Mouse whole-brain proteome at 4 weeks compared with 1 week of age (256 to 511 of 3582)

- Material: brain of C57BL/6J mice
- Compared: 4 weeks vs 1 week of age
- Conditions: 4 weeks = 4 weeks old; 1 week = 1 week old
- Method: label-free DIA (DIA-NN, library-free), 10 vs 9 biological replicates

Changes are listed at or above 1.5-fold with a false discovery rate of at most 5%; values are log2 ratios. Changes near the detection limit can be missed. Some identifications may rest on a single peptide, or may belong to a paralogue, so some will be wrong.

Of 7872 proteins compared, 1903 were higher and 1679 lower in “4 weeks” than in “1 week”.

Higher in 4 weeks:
gene name	protein	log2 ratio	same direction in
Slc1a6	Excitatory amino acid transporter 4	+2.7	9/10
Ank1	Ankyrin-1	+2.7	10/10
Ca2	Carbonic anhydrase 2	+2.6	10/10
Gja1	Gap junction alpha-1 protein	+2.6	10/10
Ermn	Ermin	+2.6	10/10
Phyhip	Phytanoyl-CoA hydroxylase-interacting protein	+2.6	10/10
Hsd11b1	11-beta-hydroxysteroid dehydrogenase 1	+2.6	10/10
Pdcd11	Protein RRP5 homolog	+2.6	10/10
Gng13	Guanine nucleotide-binding protein G(I)/G(S)/G(O) subunit gamma-13	+2.6	10/10
Clca4a	Calcium-activated chloride channel regulator 4A	+2.6	5/5
Glul	Glutamine synthetase	+2.6	10/10
Hycc2	Hyccin 2	+2.6	10/10
Aspa	Aspartoacylase	+2.6	10/10
Csrp1	Cysteine and glycine-rich protein 1	+2.6	10/10
Msrb2	Methionine-R-sulfoxide reductase B2, mitochondrial	+2.6	10/10
Tuba8	Tubulin alpha-8 chain	+2.6	10/10
Dusp14	Dual specificity protein phosphatase 14	+2.6	7/8
Asb10	Ankyrin repeat and SOCS box protein 10	+2.6	10/10
Acan	Aggrecan core protein	+2.6	10/10
Apoa4	Apolipoprotein A-IV	+2.5	2/2
Kcnab2	Voltage-gated potassium channel subunit beta-2	+2.5	10/10
Prkcg	Protein kinase C gamma type	+2.5	10/10
Homer3	Homer protein homolog 3	+2.5	10/10
Hapln1	Hyaluronan and proteoglycan link protein 1	+2.5	10/10
Nptx1	Neuronal pentraxin-1	+2.5	10/10
Ckmt1	Creatine kinase U-type, mitochondrial	+2.5	10/10
Hcn1	Potassium/sodium hyperpolarization-activated cyclic nucleotide-gated channel 1	+2.5	10/10
Kcna1	Potassium voltage-gated channel subfamily A member 1	+2.5	10/10
Cacnb4	Voltage-dependent L-type calcium channel subunit beta-4	+2.5	10/10
Oxr1	Oxidation resistance protein 1	+2.5	10/10
Ociad2	OCIA domain-containing protein 2	+2.5	10/10
Rnf213	E3 ubiquitin-protein ligase RNF213	+2.5	9/10
Sv2b	Synaptic vesicle glycoprotein 2B	+2.5	10/10
Mtatp8	ATP synthase F(0) complex subunit 8	+2.5	10/10
Gm884	Predicted gene 884	+2.5	10/10
Grin2a	Glutamate receptor ionotropic, NMDA 2A	+2.5	10/10
Wipf3	WAS/WASL-interacting protein family member 3	+2.5	10/10
Icmt	Protein-S-isoprenylcysteine O-methyltransferase	+2.5	10/10
Apod	Apolipoprotein D	+2.5	10/10
Arhgef15	Rho guanine nucleotide exchange factor 15	+2.4	3/3
Nckipsd	NCK-interacting protein with SH3 domain	+2.4	10/10
Fgf1	Fibroblast growth factor 1	+2.4	10/10
Gltp	Glycolipid transfer protein	+2.4	10/10
Eno2	Gamma-enolase	+2.4	10/10
Aldoc	Fructose-bisphosphate aldolase C	+2.4	10/10
Snph	Syntaphilin	+2.4	10/10
Gpr158	Metabotropic glycine receptor	+2.4	10/10
Aifm3	Apoptosis-inducing factor 3	+2.4	10/10
Aldh1a1	Aldehyde dehydrogenase 1A1	+2.4	10/10
Kcnc1	Voltage-gated potassium channel KCNC1	+2.4	10/10
Slc44a1	Choline transporter-like protein 1	+2.4	10/10
Slc24a2	Sodium/potassium/calcium exchanger 2	+2.4	10/10
Slc2a1	Solute carrier family 2, facilitated glucose transporter member 1	+2.4	10/10
Acot13	Acyl-coenzyme A thioesterase 13	+2.4	10/10
Sptb	Spectrin beta chain, erythrocytic	+2.4	10/10
Thy1	Thy-1 membrane glycoprotein	+2.4	10/10
Ak4	Adenylate kinase 4, mitochondrial	+2.4	10/10
Cap2	Adenylyl cyclase-associated protein 2	+2.4	10/10
Nfat5	Nuclear factor of activated T-cells 5	+2.4	10/10
Nefl	Neurofilament light polypeptide	+2.4	10/10
Rida	2-iminobutanoate/2-iminopropanoate deaminase	+2.4	10/10
Cdh15	Cadherin-15	+2.3	6/6
Atp2a3	Sarcoplasmic/endoplasmic reticulum calcium ATPase 3	+2.3	9/9
Pdk2	[Pyruvate dehydrogenase (acetyl-transferring)] kinase isozyme 2, mitochondrial	+2.3	10/10
Atp12a	Potassium-transporting ATPase alpha chain 2	+2.3	10/10
Cplx1	Complexin-1	+2.3	10/10
Atp1a2	Sodium/potassium-transporting ATPase subunit alpha-2	+2.3	10/10
Fbxo2	F-box only protein 2	+2.3	10/10
Pfkp	ATP-dependent 6-phosphofructokinase, platelet type	+2.3	10/10
Auh	Methylglutaconyl-CoA hydratase, mitochondrial	+2.3	10/10
Prrt3	Proline-rich transmembrane protein 3	+2.3	10/10
Ca8	Carbonic anhydrase-related protein	+2.3	9/10
Atp1a1	Sodium/potassium-transporting ATPase subunit alpha-1	+2.3	10/10
Cplx3	Complexin-3	+2.3	10/10
Rgs7bp	Regulator of G-protein signaling 7-binding protein	+2.3	10/10
Scrg1	Scrapie-responsive protein 1	+2.3	10/10
F3	Tissue factor	+2.3	10/10
Rgs8	Regulator of G-protein signaling 8	+2.3	10/10
Syt12	Synaptotagmin-12	+2.3	10/10
Plaat3	Phospholipase A and acyltransferase 3	+2.3	10/10
Slc25a42	Mitochondrial coenzyme A transporter SLC25A42	+2.3	10/10
Pura	Transcriptional activator protein Pur-alpha	+2.3	10/10
C1qb	Complement C1q subcomponent subunit B	+2.3	10/10
Skt	Sickle tail protein	+2.3	10/10
Slfn9	Schlafen family member 9	+2.2	10/10
Ltf	Lactotransferrin	+2.2	6/6
Slc39a12	Zinc transporter ZIP12	+2.2	10/10
Casp1	Caspase-1	+2.2	3/3
Xlr4a	X-linked lymphocyte-regulated 4A	+2.2	7/7
Syn1	Synapsin-1	+2.2	10/10
Fn3k	Fructosamine-3-kinase	+2.2	10/10
Ugt8	2-hydroxyacylsphingosine 1-beta-galactosyltransferase	+2.2	10/10
Syn2	Synapsin-2	+2.2	10/10
Dlg1	Disks large homolog 1	+2.2	10/10
Prune2	Protein prune homolog 2	+2.2	10/10
Tmsb4x	Thymosin beta-4	+2.2	8/8
C1qa	Complement C1q subcomponent subunit A	+2.2	10/10
Mtfp1	Mitochondrial fission process protein 1	+2.2	10/10
Sirpa	Tyrosine-protein phosphatase non-receptor type substrate 1	+2.2	10/10
Ttyh1	Protein tweety homolog 1	+2.2	10/10
Pls3	Plastin-3	+2.2	10/10
Dgkb	Diacylglycerol kinase beta	+2.2	10/10
Dnm1	Dynamin-1	+2.2	10/10
Pex5l	PEX5-related protein	+2.2	10/10
Dlgap2	Disks large-associated protein 2	+2.1	10/10
Maob	Amine oxidase [flavin-containing] B	+2.1	10/10
Syp	Synaptophysin	+2.1	10/10
Btbd17	BTB/POZ domain-containing protein 17	+2.1	10/10
Synpr	Synaptoporin	+2.1	10/10
Hace1	E3 ubiquitin-protein ligase HACE1	+2.1	10/10
Gldn	Gliomedin	+2.1	10/10
Ankrd63	Ankyrin repeat domain-containing protein 63	+2.1	10/10
Nrn1	Neuritin	+2.1	10/10
Atp1b2	Sodium/potassium-transporting ATPase subunit beta-2	+2.1	10/10
Galnt11	Polypeptide N-acetylgalactosaminyltransferase 11	+2.1	6/6
S1pr1	Sphingosine 1-phosphate receptor 1	+2.1	10/10
Rab3d	Ras-related protein Rab-3D	+2.1	10/10
Ajm1	Apical junction component 1 homolog	+2.1	10/10
Postn	Periostin	+2.1	4/5
Pygm	Glycogen phosphorylase, muscle form	+2.1	10/10
Sod2	Superoxide dismutase [Mn], mitochondrial	+2.1	10/10
Aldh3b1	Aldehyde dehydrogenase family 3 member B1	+2.1	10/10
Syngr1	Synaptogyrin-1	+2.1	10/10
Rph3a	Rabphilin-3A	+2.1	10/10
Nol3	Nucleolar protein 3	+2.1	10/10
Ryr2	Ryanodine receptor 2	+2.1	10/10
Got1	Aspartate aminotransferase, cytoplasmic	+2.1	10/10
Lgi1	Leucine-rich glioma-inactivated protein 1	+2.1	10/10

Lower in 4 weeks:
gene	description	log2 ratio	same direction in
Dpysl3	Dihydropyrimidinase-related protein 3	-1.8	10/10
Arg2	Arginase-2, mitochondrial	-1.8	3/3
Rgs19	Regulator of G-protein signaling 19	-1.8	5/5
Plppr1	Phospholipid phosphatase-related protein type 1	-1.8	10/10
Mapk7	Mitogen-activated protein kinase 7	-1.8	3/3
Dicer1	Endoribonuclease Dicer	-1.8	9/9
Utp14a	U3 small nucleolar RNA-associated protein 14 homolog A	-1.8	6/6
Atat1	Alpha-tubulin N-acetyltransferase 1	-1.8	10/10
Tcf4	Transcription factor 4	-1.8	8/8
Ppp1r14b	Protein phosphatase 1 regulatory subunit 14B	-1.8	10/10
Glce	D-glucuronyl C5-epimerase	-1.8	3/3
Frk	Tyrosine-protein kinase FRK	-1.8	10/10
Plppr3	Phospholipid phosphatase-related protein type 3	-1.8	10/10
Dhx32	Putative pre-mRNA-splicing factor ATP-dependent RNA helicase DHX32	-1.8	10/10
Ppp4r1	Serine/threonine-protein phosphatase 4 regulatory subunit 1	-1.8	7/7
Ttr	Transthyretin	-1.8	10/10
Carmil3	Capping protein, Arp2/3 and myosin-I linker protein 3	-1.8	10/10
Islr2	Immunoglobulin superfamily containing leucine-rich repeat protein 2	-1.8	10/10
Susd1	Sushi domain-containing 1	-1.7	10/10
Hmgcs1	Hydroxymethylglutaryl-CoA synthase, cytoplasmic	-1.7	10/10
Cirbp	Cold-inducible RNA-binding protein	-1.7	10/10
Jpt2	Jupiter microtubule associated homolog 2	-1.7	10/10
Satb1	DNA-binding protein SATB1	-1.7	10/10
Tubal3	Tubulin alpha chain-like 3	-1.7	10/10
Plxna3	Plexin-A3	-1.7	10/10
Usb1	U6 snRNA phosphodiesterase 1	-1.7	2/2
Fbxw9	F-box and WD-40 domain protein 9	-1.7	6/6
Rgma	Repulsive guidance molecule A	-1.7	10/10
Vstm2l	V-set and transmembrane domain-containing protein 2-like protein	-1.7	9/9
Podxl2	Podocalyxin-like protein 2	-1.7	10/10
Mvd	Diphosphomevalonate decarboxylase	-1.7	10/10
Wsb2	WD repeat and SOCS box-containing protein 2	-1.7	2/2
Faap100	Fanconi anemia core complex-associated protein 100	-1.7	3/3
Cgref1	Cell growth regulator with EF hand domain protein 1	-1.7	2/2
Derl2	Derlin-2	-1.7	2/2
Mest	Mesoderm-specific transcript protein	-1.7	9/9
Cdkn2aipnl	CDKN2AIP N-terminal-like protein	-1.7	9/9
Sema4c	Semaphorin-4C	-1.7	4/4
Zdhhc21	Palmitoyltransferase ZDHHC21	-1.7	7/7
Ifitm2	Interferon-induced transmembrane protein 2	-1.7	8/8
Slc25a17	Peroxisomal membrane protein PMP34	-1.7	10/10
Rasgrp2	RAS guanyl-releasing protein 2	-1.7	10/10
Cntnap5c	Contactin-associated protein like 5-3	-1.7	3/3
Fbln1	Fibulin-1	-1.7	10/10
Med11	Mediator of RNA polymerase II transcription subunit 11	-1.7	8/8
Nr2f2	COUP transcription factor 2	-1.7	10/10
Dctpp1	dCTP pyrophosphatase 1	-1.6	10/10
Coq8a	Atypical kinase COQ8A, mitochondrial	-1.6	10/10
Tp53bp1	TP53-binding protein 1	-1.6	10/10
Slain2	SLAIN motif-containing protein 2	-1.6	7/7
Mturn	Maturin	-1.6	9/9
Bivm	Basic immunoglobulin-like variable motif-containing protein	-1.6	4/4
Stau2	Double-stranded RNA-binding protein Staufen homolog 2	-1.6	10/10
Sidt2	SID1 transmembrane family member 2	-1.6	2/2
Cyp51a1	Lanosterol 14-alpha demethylase	-1.6	10/10
Stmn3	Stathmin-3	-1.6	10/10
Pmvk	Phosphomevalonate kinase	-1.6	10/10
Nav1	Neuron navigator 1	-1.6	10/10
Tspan6	Tetraspanin-6	-1.6	10/10
Krr1	KRR1 small subunit processome component homolog	-1.6	2/2
Col1a2	Collagen alpha-2(I) chain	-1.6	6/6
Tax1bp3	Tax1-binding protein 3	-1.6	10/10
Fam3c	Protein FAM3C	-1.6	10/10
Ssbp3	Single-stranded DNA-binding protein 3	-1.6	3/3
Dzip3	E3 ubiquitin-protein ligase DZIP3	-1.6	8/8
Ugdh	UDP-glucose 6-dehydrogenase	-1.6	10/10
Frmd4a	FERM domain-containing protein 4A	-1.6	10/10
Znf629	Zinc finger protein 629	-1.6	2/2
Galnt2	Polypeptide N-acetylgalactosaminyltransferase 2	-1.6	10/10
Sema6a	Semaphorin-6A	-1.6	4/4
Sec61g	Protein transport protein Sec61 subunit gamma	-1.6	3/3
Dda1	DET1- and DDB1-associated protein 1	-1.6	3/3
Nkain1	Sodium/potassium-transporting ATPase subunit beta-1-interacting protein 1	-1.6	5/5
Zmym3	Zinc finger MYM-type protein 3	-1.6	10/10
Pou3f3/Pou3f4	POU domain, class 3, transcription factor 3	-1.6	8/8
Ints8	Integrator complex subunit 8	-1.6	3/3
Mtcl2	Microtubule cross-linking factor 2	-1.6	10/10
Lypd6b	Ly6/PLAUR domain-containing protein 6B	-1.6	5/5
Sema4g	Semaphorin-4G	-1.5	6/6
Mmrn1	Multimerin-1	-1.5	3/3
Ftl1	Ferritin light chain 1	-1.5	10/10
Tbc1d12	TBC1 domain family member 12	-1.5	6/6
Tmem254	Transmembrane protein 254	-1.5	8/8
Lpcat1	Lysophosphatidylcholine acyltransferase 1	-1.5	10/10
Lss	Lanosterol synthase	-1.5	10/10
Wiz	Protein Wiz	-1.5	4/4
Armcx2	Armadillo repeat-containing X-linked protein 2	-1.5	9/9
Idh1	Isocitrate dehydrogenase [NADP] cytoplasmic	-1.5	10/10
Mcl1	Induced myeloid leukemia cell differentiation protein Mcl-1 homolog	-1.5	5/5
Zbtb18	Zinc finger and BTB domain-containing protein 18	-1.5	10/10
Serpinh1	Serpin H1	-1.5	10/10
Bcl11a	BCL11 transcription factor A	-1.5	10/10
Chl1	Neural cell adhesion molecule L1-like protein	-1.5	10/10
Hmgcs2	Hydroxymethylglutaryl-CoA synthase, mitochondrial	-1.5	10/10
B3glct	Beta-1,3-glucosyltransferase	-1.5	10/10
Top2b	DNA topoisomerase 2-beta	-1.5	10/10
Psme1	Proteasome activator complex subunit 1	-1.5	10/10
Nedd4	E3 ubiquitin-protein ligase NEDD4	-1.5	10/10
Rcn1	Reticulocalbin-1	-1.5	10/10
Wdr6	tRNA (34-2'-O)-methyltransferase regulator WDR6	-1.5	10/10
Cxxc1	CXXC-type zinc finger protein 1	-1.5	5/5
Leprot	Leptin receptor gene-related protein	-1.5	10/10
Prr36	Proline-rich 36	-1.5	10/10
Taf4	TATA-box-binding protein-associated factor 4	-1.5	2/2
Slc5a1	Sodium/glucose cotransporter 1	-1.5	6/6
Ralgps2	Ras-specific guanine nucleotide-releasing factor RalGPS2	-1.5	9/9
Myh11	Myosin-11	-1.5	10/10
Acot1	Acyl-coenzyme A thioesterase 1	-1.5	10/10
Pgap1	GPI inositol-deacylase	-1.5	10/10
Nrp2	Neuropilin-2	-1.5	10/10
Scaper	S phase cyclin A-associated protein in the ER	-1.5	10/10
Fdft1	Squalene synthase	-1.5	10/10
Ormdl2	ORM1-like protein 2	-1.5	9/9
Smarcad1	SWI/SNF-related matrix-associated actin-dependent regulator of chromatin subfamily A containing DEAD/H box 1	-1.5	9/9
Vav2	Guanine nucleotide exchange factor VAV2	-1.5	2/2
Rbm3	RNA-binding protein 3	-1.5	10/10
Fam193b	Protein FAM193B	-1.4	7/7
Phf21a	PHD finger protein 21A	-1.4	5/5
Parp1	Poly [ADP-ribose] polymerase 1	-1.4	10/10
Sppl2b	Signal peptide peptidase-like 2B	-1.4	10/10
Stn1	CST complex subunit STN1	-1.4	10/10
Map1b	Microtubule-associated protein 1B	-1.4	10/10
Hmgb2	High mobility group protein B2	-1.4	10/10
Klhdc4	Kelch domain-containing protein 4	-1.4	8/8
Zfp62	Zinc finger protein 62	-1.4	3/3
Aadat	Kynurenine/alpha-aminoadipate aminotransferase, mitochondrial	-1.4	7/8
Tmem167b	Protein kish-B	-1.4	5/5
Psme4	Proteasome activator complex subunit 4	-1.4	10/10